# Equus caballus ATXN2L (ataxin 2-like)

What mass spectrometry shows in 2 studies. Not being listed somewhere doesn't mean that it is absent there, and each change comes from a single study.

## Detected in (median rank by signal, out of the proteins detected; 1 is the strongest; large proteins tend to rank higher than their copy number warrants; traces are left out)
* myofibroblasts — no. 770 of 3200 (1 study)
* right atrium — no. 2400 of 4800 (1 study)
* right ventricle — no. 2400 of 4600 (1 study)
* left ventricle — no. 2400 of 4500 (1 study)
* left atrium — no. 2600 of 4500 (1 study)